## Adprm Manganese-dependent ADP-ribose/CDP-alcohol diphosphatase in Mus musculus

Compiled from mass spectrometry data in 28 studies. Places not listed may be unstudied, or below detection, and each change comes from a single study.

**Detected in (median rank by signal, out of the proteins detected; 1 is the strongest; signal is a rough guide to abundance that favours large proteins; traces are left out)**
mini-oocytes  #2800 of 6000 (1 study)
full-grown oocytes  #2600 of 4200 (1 study)
pancreas  #3700 of 7900 (1 study)
embryonic fibroblasts  #3700 of 7600 (2 studies, 3100 to 4200)
lung neutrophils  #2800 of 4200 (1 study)
liver  #3700 of 6800 (6 studies, 1800 to 5900)
heart  #3500 of 5500 (1 study)
CD8+ T cells  #4100 of 7100 (3 studies, 3900 to 4800)
cytotoxic T cells  #4000 of 6600 (1 study)
CD4+ T cells  #4000 of 6100 (1 study)
BV-2 cells  #5000 of 8100 (1 study)
pancreatic islets  #5100 of 8500 (2 studies, 4700 to 5500)
lung  #5200 of 8500 (2 studies, 5100 to 5400)
round spermatids  #4800 of 7000 (1 study)
spermatocytes  #4800 of 7000 (1 study)
spinal cord macrophages  #5300 of 8400 (1 study)

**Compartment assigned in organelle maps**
cytoplasm  liver

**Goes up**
MYCi361 vs untreated, both activated [primary B cells from mouse lymph nodes]: 7.4x (n=3)
TLR9 ligand added vs none, in wild-type B cells stimulated with anti-IgM and anti-CD40 [splenic CD23+ B cells from mice, purified and stimulated in vitro]: 1.4x (n=4)
TLR9 ligand added vs none, in Rock1 knockout B cells stimulated with anti-IgM and anti-CD40 [splenic CD23+ B cells from mice, purified and stimulated in vitro]: 1.6x (n=4)
Neisseria OMVs (50 µg/mL, 24 h) vs PBS [mouse macrophages in culture]: 2.7x (n=3)

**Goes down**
activated vs naive [primary B cells from mouse lymph nodes]: 4.8x (n=3)
anti-CD40 (40 h) vs naive [B cells purified from lymph nodes of adult C57BL/6 mice]: 2.5x (n=3)
anti-IgM (40 h) vs naive [B cells purified from lymph nodes of adult C57BL/6 mice]: 2.2x (n=3)
anti-IgM + anti-CD40 (40 h) vs naive [B cells purified from lymph nodes of adult C57BL/6 mice]: 2.3x (n=3)
anti-IgM + anti-CD40 + IL-4 (40 h) vs naive [B cells purified from lymph nodes of adult C57BL/6 mice]: 2.5x (n=3)
anti-IgM + IL-4 (40 h) vs naive [B cells purified from lymph nodes of adult C57BL/6 mice]: 1.6x (n=3)
zygotene vs leptotene spermatocytes [sorted male germ cells from mouse testis]: 2.6x (n=3)

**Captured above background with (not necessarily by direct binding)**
APEX2-CDK3 proximity labeling vs control AAV [biotin-phenol proximity-labeled streptavidin pull-downs from AAV-infected primary mouse cortical neurons]: quantified only in APEX2-CDK3 (n=3)